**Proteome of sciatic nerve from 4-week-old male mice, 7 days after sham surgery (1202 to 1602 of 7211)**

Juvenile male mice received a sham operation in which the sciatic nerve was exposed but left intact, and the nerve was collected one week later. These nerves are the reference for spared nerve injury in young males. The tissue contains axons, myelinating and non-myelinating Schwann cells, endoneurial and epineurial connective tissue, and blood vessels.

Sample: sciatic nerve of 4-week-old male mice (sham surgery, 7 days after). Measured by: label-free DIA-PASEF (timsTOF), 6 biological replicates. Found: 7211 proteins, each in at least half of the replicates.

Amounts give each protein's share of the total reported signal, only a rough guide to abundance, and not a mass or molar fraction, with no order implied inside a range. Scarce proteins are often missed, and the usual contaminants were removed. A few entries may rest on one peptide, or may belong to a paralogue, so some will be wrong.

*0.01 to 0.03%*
gene name	description
Abracl	Costars family protein ABRACL
Acads	Short-chain specific acyl-CoA dehydrogenase, mitochondrial
Acadvl	Very long-chain specific acyl-CoA dehydrogenase, mitochondrial
Acot13	Acyl-coenzyme A thioesterase 13
Acss2	Acetyl-coenzyme A synthetase, cytoplasmic
Actbl2	Beta-actin-like protein 2
Adipoq	Adiponectin
Adsl	Adenylosuccinate lyase
Agpat3	1-acyl-sn-glycerol-3-phosphate acyltransferase gamma
Aip	AH receptor-interacting protein
Akr1e2	1,5-anhydro-D-fructose reductase
Akr7a2	Aflatoxin B1 aldehyde reductase member 2
Aldh1a2/Aldh2	Retinal dehydrogenase 2
Aldh1l1	Cytosolic 10-formyltetrahydrofolate dehydrogenase
Aldh3a2	Aldehyde dehydrogenase family 3 member A2
Aldh4a1	Delta-1-pyrroline-5-carboxylate dehydrogenase, mitochondrial
Apex1	DNA repair nuclease/redox regulator APEX1
Apoo	MICOS complex subunit Mic26
Arf6	ADP-ribosylation factor 6
Arhgap26	Rho GTPase-activating protein 26
Arl6ip1	ADP-ribosylation factor-like protein 6-interacting protein 1
Asap1	Arf-GAP with SH3 domain, ANK repeat and PH domain-containing protein 1
Atl3	Atlastin-3
Atp2b4	Plasma membrane calcium-transporting ATPase 4
Atp6v1c1	V-type proton ATPase subunit C 1
Auh	Methylglutaconyl-CoA hydratase, mitochondrial
Bcat2	Branched-chain-amino-acid aminotransferase, mitochondrial
Bin1	Myc box-dependent-interacting protein 1
Blvra	Biliverdin reductase A
Brox	BRO1 domain-containing protein BROX
C1qc	Complement C1q subcomponent subunit C
C8g	Complement component C8 gamma chain
Calb1/Calb2	Calbindin
Calb2	Calretinin
Cast	Calpastatin
Cbx3	Chromobox protein homolog 3
Ccdc93	Coiled-coil domain-containing protein 93
Cd36	Platelet glycoprotein 4
Cd59a	CD59A glycoprotein
Cd68	Macrosialin
Cda	Cytidine deaminase
Cdc37	Hsp90 co-chaperone Cdc37
Cdipt	CDP-diacylglycerol--inositol 3-phosphatidyltransferase
Cisd1	CDGSH iron-sulfur domain-containing protein 1
Ckmt1	Creatine kinase U-type, mitochondrial
Clasp1	CLIP-associating protein 1
Clec3b	Tetranectin
Cmbl	Carboxymethylenebutenolidase homolog
Cmtm5	CKLF-like MARVEL transmembrane domain-containing protein 5
Cops3	COP9 signalosome complex subunit 3
Cops4	COP9 signalosome complex subunit 4
Cops5	COP9 signalosome complex subunit 5
Coro1c	Coronin-1C
Cpne3	Copine-3
Cr1l	Complement component receptor 1-like protein
Crk	Adapter molecule crk
Csrp2	Cysteine and glycine-rich protein 2
Ctbp1/Ctbp2	C-terminal-binding protein 1
Ctnnal1	Alpha-catulin
Ctsc	Dipeptidyl peptidase 1
Cyrib	CYFIP-related Rac1 interactor B
Ddx1	ATP-dependent RNA helicase DDX1
Ddx6	Probable ATP-dependent RNA helicase DDX6
Degs1	Sphingolipid delta(4)-desaturase DES1
Dnaja2	DnaJ homolog subfamily A member 2
Ech1	Delta(3,5)-Delta(2,4)-dienoyl-CoA isomerase, mitochondrial
Eci1	Enoyl-CoA delta isomerase 1, mitochondrial
Egfr	Epidermal growth factor receptor
Ehd3/Ehd4	EH domain-containing protein 3
Eif1	Eukaryotic translation initiation factor 1
Eif2a	Eukaryotic translation initiation factor 2A
Eif2s3x	Eukaryotic translation initiation factor 2 subunit 3, X-linked
Eif3i	Eukaryotic translation initiation factor 3 subunit I
Eif3j1/Eif3j2	Eukaryotic translation initiation factor 3 subunit J-A
Eif3k	Eukaryotic translation initiation factor 3 subunit K
Eif3m	Eukaryotic translation initiation factor 3 subunit M
Eif4a2	Eukaryotic initiation factor 4A-II
Eif4a3	Eukaryotic initiation factor 4A-III
Eif4b	Eukaryotic translation initiation factor 4B
Eif4g1	Eukaryotic translation initiation factor 4 gamma 1
Eif5	Eukaryotic translation initiation factor 5
Elob	Elongin-B
Enpep	Glutamyl aminopeptidase
Erlin1/Erlin2	Erlin-1
Erp44	Endoplasmic reticulum resident protein 44
Fau	Ubiquitin-like FUBI-ribosomal protein eS30 fusion protein
Fcgrt	IgG receptor FcRn large subunit p51
Fhl3	Four and a half LIM domains protein 3
Fkbp9	Peptidyl-prolyl cis-trans isomerase FKBP9
Flt1/Flt3/Flt4/…	Vascular endothelial growth factor receptor 1
Fmo1	Flavin-containing monooxygenase 1
Fstl1	Follistatin-related protein 1
Gamt	Guanidinoacetate N-methyltransferase
Gatm	Glycine amidinotransferase, mitochondrial
Gclm	Glutamate--cysteine ligase regulatory subunit
Gmppb	Mannose-1-phosphate guanylyltransferase catalytic subunit beta
Gpd1l	Glycerol-3-phosphate dehydrogenase 1-like protein
Gpx4	Phospholipid hydroperoxide glutathione peroxidase GPX4
Grb2	Growth factor receptor-bound protein 2
Gspt1	Eukaryotic peptide chain release factor GTP-binding subunit ERF3A
Gulp1	PTB domain-containing engulfment adapter protein 1
Hagh	Hydroxyacylglutathione hydrolase, mitochondrial
Hexa	Beta-hexosaminidase subunit alpha
Hk3	Hexokinase-3
Hm13	Signal peptide peptidase
Hmox2	Heme oxygenase 2
Hnrnpdl	Heterogeneous nuclear ribonucleoprotein D-like
Hnrnpll	Heterogeneous nuclear ribonucleoprotein L-like
Hsd17b4	Peroxisomal multifunctional enzyme type 2
Hspa4l	Heat shock 70 kDa protein 4L
Huwe1	E3 ubiquitin-protein ligase HUWE1
Iars1	Isoleucine--tRNA ligase, cytoplasmic
Igfbp7	Insulin-like growth factor-binding protein 7
Ipo5	Importin-5
Itpr3	Inositol 1,4,5-trisphosphate-gated calcium channel ITPR3
Ivd	Isovaleryl-CoA dehydrogenase, mitochondrial
Kcnab2	Voltage-gated potassium channel subunit beta-2
Khdrbs1	KH domain-containing, RNA-binding, signal transduction-associated protein 1
Kif1a/Kif1b/Kif1c	Kinesin-like protein KIF1A
Kif21a	Kinesin-like protein KIF21A
Lancl1	Glutathione S-transferase LANCL1
Lap3	Cytosol aminopeptidase
Lims1	LIM and senescent cell antigen-like-containing domain protein 1
Lox	Protein-lysine 6-oxidase
Lsm5	U6 snRNA-associated Sm-like protein LSm5
Lsp1	Lymphocyte-specific protein 1
Ltbp4	Latent-transforming growth factor beta-binding protein 4
Lyz2	Lysozyme C-2
M6pr	Cation-dependent mannose-6-phosphate receptor
Magoh/Magohb	Protein mago nashi homolog
Map1lc3b	Microtubule-associated protein 1 light chain 3 beta
Map7d1	MAP7 domain-containing protein 1
Mcam	Cell surface glycoprotein MUC18
Mgll	Monoglyceride lipase
Mlip	Muscular LMNA-interacting protein
Mpi	Mannose-6-phosphate isomerase
Mprip	Myosin phosphatase Rho-interacting protein
Mrc1	Macrophage mannose receptor 1
Mvp	Major vault protein
Myh14	Myosin-14
Myo1b	Unconventional myosin-Ib
Myof	Myoferlin
Naga	Alpha-N-acetylgalactosaminidase
Nampt	Nicotinamide phosphoribosyltransferase
Naxe	NAD(P)H-hydrate epimerase
Ncald	Neurocalcin-delta
Ndufa10	NADH dehydrogenase [ubiquinone] 1 alpha subcomplex subunit 10, mitochondrial
Ndufa9	NADH dehydrogenase [ubiquinone] 1 alpha subcomplex subunit 9, mitochondrial
Ndufb11	NADH dehydrogenase [ubiquinone] 1 beta subcomplex subunit 11, mitochondrial
Ndufb9	NADH dehydrogenase [ubiquinone] 1 beta subcomplex subunit 9
Ndufs4	NADH dehydrogenase [ubiquinone] iron-sulfur protein 4, mitochondrial
Ndufv2	NADH dehydrogenase [ubiquinone] flavoprotein 2, mitochondrial
Nfia/Nfib/Nfic/…	Nuclear factor 1 A-type
Niban1	Protein Niban 1
Nnt	NAD(P) transhydrogenase, mitochondrial
Nt5c	5'(3')-deoxyribonucleotidase, cytosolic type
Nudc	Nuclear migration protein nudC
Nup98	Nuclear pore complex protein Nup98-Nup96
Osbpl1a	Oxysterol-binding protein-related protein 1
P2rx7	P2X purinoceptor 7
Pacsin1	Protein kinase C and casein kinase substrate in neurons protein 1
Pacsin2	Protein kinase C and casein kinase substrate in neurons protein 2
Pak2/Pak3	Serine/threonine-protein kinase PAK 2
Palm	Paralemmin-1
Pcyox1	Prenylcysteine oxidase 1
Pdap1	28 kDa heat- and acid-stable phosphoprotein
Pdcd10	Programmed cell death protein 10
Pdxk	Pyridoxal kinase
Pgls	6-phosphogluconolactonase
Pgm3	Phosphoacetylglucosamine mutase
Plaat3	Phospholipase A and acyltransferase 3
Plin1	Perilipin-1
Plscr3	Phospholipid scramblase 3
Plxdc2	Plexin domain-containing protein 2
Pnpt1	Polyribonucleotide nucleotidyltransferase 1, mitochondrial
Ppfibp1	Liprin-beta-1
Ppp1r7	Protein phosphatase 1 regulatory subunit 7
Prkaca/Prkacb	cAMP-dependent protein kinase catalytic subunit alpha
Prnp	Major prion protein
Psmc1	26S proteasome regulatory subunit 4
Psmc4	26S proteasome regulatory subunit 6B
Psmc5	26S proteasome regulatory subunit 8
Psmd13	26S proteasome non-ATPase regulatory subunit 13
Psmd3	26S proteasome non-ATPase regulatory subunit 3
Psmd5	26S proteasome non-ATPase regulatory subunit 5
Psmd6	26S proteasome non-ATPase regulatory subunit 6
Ptpa	Serine/threonine-protein phosphatase 2A activator
Qki	KH domain-containing RNA-binding protein QKI
Rab21	Ras-related protein Rab-21
Rad23a/Rad23b	UV excision repair protein RAD23 homolog A
Rad23b	UV excision repair protein RAD23 homolog B
Ralb	Ras-related protein Ral-B
Rheb	GTP-binding protein Rheb
Rida	2-iminobutanoate/2-iminopropanoate deaminase
Rpl36a	Large ribosomal subunit protein eL42
Rps27l	Small ribosomal subunit protein eS27-like
Rps6ka3	Ribosomal protein S6 kinase alpha-3
RTRAF	RNA transcription, translation and transport factor protein
Ruvbl1	RuvB-like 1
Ruvbl2	RuvB-like 2
S100a13	Protein S100-A13
Sacm1l	Phosphatidylinositol-3-phosphatase SAC1
Sarnp	SAP domain-containing ribonucleoprotein
Sdcbp	Syntenin-1
Sec13	Protein SEC13 homolog
Sec31a	Protein transport protein Sec31A
Selenbp1/Selenbp2	Methanethiol oxidase
Serpina3n	Serine protease inhibitor A3N
Serpina6	Corticosteroid-binding globulin
Sgcb	Beta-sarcoglycan
Sgta	Small glutamine-rich tetratricopeptide repeat-containing protein alpha
Sh3gl1/Sh3gl2	Endophilin-A2
Slc25a10	Mitochondrial dicarboxylate carrier
Slc25a20	Mitochondrial carnitine/acylcarnitine carrier protein
Snap23/Snap25	Synaptosomal-associated protein 23
Sorbs2	Sorbin and SH3 domain-containing protein 2
Sorbs3	Vinexin
Srprb	Signal recognition particle receptor subunit beta
Ssr2	Translocon-associated protein subunit beta
Ssr3	Translocon-associated protein subunit gamma
Stat3	Signal transducer and activator of transcription 3
Stmn2	Stathmin-2
Stom	Stomatin
Stt3a	Dolichyl-diphosphooligosaccharide--protein glycosyltransferase subunit STT3A
Stx12	Syntaxin-12
Stx7	Syntaxin-7
Sub1	Activated RNA polymerase II transcriptional coactivator p15
Tagln3	Transgelin-3
Thtpa	Thiamine-triphosphatase
Tiprl	TIP41-like protein
Tjp2	Tight junction protein 2
Tln2	Talin-2
Tnnt1/Tnnt3	Troponin T, slow skeletal muscle
Tomm34	Mitochondrial import receptor subunit TOM34
Tomm70	Mitochondrial import receptor subunit TOM70
Tor1aip1	Torsin-1A-interacting protein 1
Tra2b	Transformer-2 protein homolog beta
Tsn	Translin
Twf1	Twinfilin-1
Txndc12	Thioredoxin domain-containing protein 12
Uchl3/Uchl4	Ubiquitin carboxyl-terminal hydrolase isozyme L3
Ugt1a6/Ugt1a7/Ugt1a9	UDP-glucuronosyltransferase 1A6
Upf1	Regulator of nonsense transcripts 1
Vamp3	Vesicle-associated membrane protein 3
Vars1	Valine--tRNA ligase
Vcpip1	Deubiquitinating protein VCPIP1
Vps26b	Vacuolar protein sorting-associated protein 26B
Wbp2	WW domain-binding protein 2
Wdr5	WD repeat-containing protein 5
Xdh	Xanthine dehydrogenase/oxidase
Xpo1	Exportin-1
Ybx3	Y-box-binding protein 3
Ykt6	Synaptobrevin homolog YKT6

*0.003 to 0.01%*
gene	protein name
Abat	4-aminobutyrate aminotransferase, mitochondrial
Abcd3	ATP-binding cassette sub-family D member 3
Abce1	ATP-binding cassette sub-family E member 1
Abi1	Abl interactor 1
Actn3	Alpha-actinin-3
Acyp1	Acylphosphatase-1
Adk	Adenosine kinase
Adprh	ADP-ribosylhydrolase ARH1
Aebp1	Adipocyte enhancer-binding protein 1
Aldoc	Fructose-bisphosphate aldolase C
Ank3	Ankyrin-3
Ap1m1	AP-1 complex subunit mu-1
Apmap	Adipocyte plasma membrane-associated protein
Arl1	ADP-ribosylation factor-like protein 1
Asl	Argininosuccinate lyase
Atox1	Copper transport protein ATOX1
Azgp1	Zinc-alpha-2-glycoprotein
Baz2a	Bromodomain adjacent to zinc finger domain protein 2A
C8a	Complement component C8 alpha chain
C8b	Complement component C8 beta chain
Cab39l	Calcium-binding protein 39-like
Camk2g	Calcium/calmodulin-dependent protein kinase type II subunit gamma
Cd200	OX-2 membrane glycoprotein
Chmp3	Charged multivesicular body protein 3
Cmpk2	UMP-CMP kinase 2, mitochondrial
Cnrip1	CB1 cannabinoid receptor-interacting protein 1
Cops6	COP9 signalosome complex subunit 6
Cpt2	Carnitine O-palmitoyltransferase 2, mitochondrial
Cryzl1	Quinone oxidoreductase-like protein 1
Cse1l	Exportin-2
Csnk2a1	Casein kinase II subunit alpha
Cspg4	Chondroitin sulfate proteoglycan 4
Ctnna3	Catenin alpha-3
Ctps2	CTP synthase 2
Ctsa	Lysosomal protective protein
Cul1	Cullin-1
Dazap1	DAZ-associated protein 1
Dnajb4	DnaJ homolog subfamily B member 4
Dnajc8	DnaJ homolog subfamily C member 8
Dnm1l	Dynamin-1-like protein
Dpp4	Dipeptidyl peptidase 4
Ecm1	Extracellular matrix protein 1
Eif3b	Eukaryotic translation initiation factor 3 subunit B
Eif3e	Eukaryotic translation initiation factor 3 subunit E
Eif3f	Eukaryotic translation initiation factor 3 subunit F
Eif3h	Eukaryotic translation initiation factor 3 subunit H
Eif6	Eukaryotic translation initiation factor 6
Erg28	Ergosterol biosynthetic protein 28 homolog
Etf1	Eukaryotic peptide chain release factor subunit 1
Exoc7	Exocyst complex component 7
Exosc9	Exosome complex component RRP45
Fn3krp	Ketosamine-3-kinase
Fnta	Protein farnesyltransferase/geranylgeranyltransferase type-1 subunit alpha
Fundc2	FUN14 domain-containing protein 2
Fxr2	RNA-binding protein FXR2
Gbp2	Guanylate-binding protein 2
Get3	ATPase GET3
Ggct	Gamma-glutamylcyclotransferase
Glg1	Golgi apparatus protein 1
Gpld1	Phosphatidylinositol-glycan-specific phospholipase D
Gsta4	Glutathione S-transferase A4
Hdgfl3	Hepatoma-derived growth factor-related protein 3
Hsd17b7	3-keto-steroid reductase/17-beta-hydroxysteroid dehydrogenase 7
Iars2	Isoleucine--tRNA ligase, mitochondrial
Ifi204/Ifi205a	Interferon-activable protein 204
Ifitm3	Interferon-induced transmembrane protein 3
Lman2	Vesicular integral-membrane protein VIP36
Lpp	Lipoma-preferred partner homolog
Lrpap1	Alpha-2-macroglobulin receptor-associated protein
Magt1	Dolichyl-diphosphooligosaccharide--protein glycosyltransferase subunit MAGT1
Map2k4	Dual specificity mitogen-activated protein kinase kinase 4
Mapre2	Microtubule-associated protein RP/EB family member 2
Matn2	Matrilin-2
Matr3	Matrin-3
Mcpt1/Mcpt4	Mast cell protease 1
Mcts1	Malignant T-cell-amplified sequence 1
Mesd	LRP chaperone MESD
Mob1a/Mob1b	MOB kinase activator 1A
Mras	Ras-related protein M-Ras
Mri1	Methylthioribose-1-phosphate isomerase
Mtch2	Mitochondrial carrier homolog 2
Mxra7	Matrix-remodeling-associated protein 7
Myo5a	Unconventional myosin-Va
Naalad2	N-acetylated-alpha-linked acidic dipeptidase 2
Nckap1/Nckap1l	Nck-associated protein 1
Ndrg2	Protein NDRG2
Ndufb8	NADH dehydrogenase [ubiquinone] 1 beta subcomplex subunit 8, mitochondrial
Nedd4l	E3 ubiquitin-protein ligase NEDD4-like
Nploc4	Nuclear protein localization protein 4 homolog
Nqo2	Ribosyldihydronicotinamide dehydrogenase [quinone]
Nsun2	RNA cytosine C(5)-methyltransferase NSUN2
Nucb1	Nucleobindin-1
Ostc	Oligosaccharyltransferase complex subunit OSTC
Pacs1	Phosphofurin acidic cluster sorting protein 1
Pcyt2	Ethanolamine-phosphate cytidylyltransferase
Pdcd5	Programmed cell death protein 5
Pdcd6	Programmed cell death protein 6
Pdlim5	PDZ and LIM domain protein 5
Phf24	PHD finger protein 24
Plekhb1	Pleckstrin homology domain-containing family B member 1
Plpbp	Pyridoxal phosphate homeostasis protein
Plpp3	Phospholipid phosphatase 3
Poldip3	Polymerase delta-interacting protein 3
Ppid	Peptidyl-prolyl cis-trans isomerase D
Ppt1	Palmitoyl-protein thioesterase 1
Prxl2b	Prostamide/prostaglandin F synthase
Psip1	PC4 and SFRS1-interacting protein
Psma2	Proteasome subunit alpha type-2
Psmc6	26S proteasome regulatory subunit 10B
Psmd12	26S proteasome non-ATPase regulatory subunit 12
Psmd4	26S proteasome non-ATPase regulatory subunit 4
Psmd9	26S proteasome non-ATPase regulatory subunit 9
Ptgr2	Prostaglandin reductase 2
Ptpn11	Tyrosine-protein phosphatase non-receptor type 11
Pycr1/Pycr2	Pyrroline-5-carboxylate reductase 1, mitochondrial
Rab6b	Ras-related protein Rab-6B
Rars1	Arginine--tRNA ligase, cytoplasmic
Rbbp4	Histone-binding protein RBBP4
Rdh11	Retinol dehydrogenase 11
Rhob	Rho-related GTP-binding protein RhoB
Rpl38	Large ribosomal subunit protein eL38
Rps29	Small ribosomal subunit protein uS14
Rps6ka1/Rps6ka2/Rps6ka3	Ribosomal protein S6 kinase alpha-1
Rwdd1	RWD domain-containing protein 1
Scfd1	Sec1 family domain-containing protein 1
Serpind1	Heparin cofactor 2
Sf3a1	Splicing factor 3A subunit 1
Sfxn1	Sideroflexin-1
Sh3glb2	Endophilin-B2
Slc27a1	Long-chain fatty acid transport protein 1
Slc4a1	Band 3 anion transport protein
Smap1	Stromal membrane-associated protein 1
Snrpg	Small nuclear ribonucleoprotein G
Sntb1	Beta-1-syntrophin
Snx18	Sorting nexin-18
Snx7	Sorting nexin-7
Src	Proto-oncogene tyrosine-protein kinase Src
Srsf6	Serine/arginine-rich splicing factor 6
Stat1	Signal transducer and activator of transcription 1
Sugt1	Protein SGT1 homolog
Tmed3	Transmembrane emp24 domain-containing protein 3
Tmed4	Transmembrane emp24 domain-containing protein 4
Tmod2	Tropomodulin-2
Tns3	Tensin-3
Tpp1	Tripeptidyl-peptidase 1
Trnt1	CCA tRNA nucleotidyltransferase 1, mitochondrial
Xpnpep1	Xaa-Pro aminopeptidase 1
Zyx	Zyxin